**fau Protein anoxia up-regulated in Drosophila melanogaster**

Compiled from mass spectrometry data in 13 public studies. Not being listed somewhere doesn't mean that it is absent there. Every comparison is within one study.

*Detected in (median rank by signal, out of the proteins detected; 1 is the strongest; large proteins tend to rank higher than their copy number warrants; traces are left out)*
female reproductive tract  #26 of 1700 (1 study)
head  #530 of 4600 (4 studies, 95 to 840)
male accessory gland  #620 of 1500 (1 study)
whole body  #920 of 3100 (3 studies, 430 to 940)
flight muscle  #1000 of 2200 (1 study)
testis  #1600 of 5700 (1 study)
prepupa  #1900 of 6900 (1 study)
larva  #1800 of 5100 (2 studies, 230 to 3300)

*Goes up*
P. entomophila infection (6 h) vs uninfected, in dissected guts of adult male Drosophila melanogaster: 1.6-fold (n=5)
P. entomophila infection (16 h) vs uninfected, in dissected guts of adult male Drosophila melanogaster: 1.5-fold (n=5)
P. entomophila infection (16 h) vs uninfected, in dissected guts of adult female Drosophila melanogaster: 5.4-fold (n=5)
0 h RPF vs -4 h RPF, in midguts of w1118 Drosophila melanogaster animals: 2.7-fold (n=4)